Xenopus tropicalis krt78.7 (Keratin 78, gene 6)

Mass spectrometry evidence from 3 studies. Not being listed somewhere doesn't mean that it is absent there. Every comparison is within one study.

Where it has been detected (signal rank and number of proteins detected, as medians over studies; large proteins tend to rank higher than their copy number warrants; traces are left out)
* stratum corneum; rank 7 of 290 (1 study)
* toe tip; rank 27 of 2300 (1 study)
* toe tip with claw; rank 130 of 2100 (1 study)
* back skin; rank 160 of 2100 (1 study)

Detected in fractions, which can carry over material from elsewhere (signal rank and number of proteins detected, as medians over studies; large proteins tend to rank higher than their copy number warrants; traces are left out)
* skin, stratum corneum; rank 4 of 1200 (1 study)

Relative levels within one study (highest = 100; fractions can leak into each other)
* toe tip 100, toe tip with claw 25, back skin 6

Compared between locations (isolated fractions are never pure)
* Xenopus tropicalis; clawless outer toe tips vs back skin: 9x higher (n=3)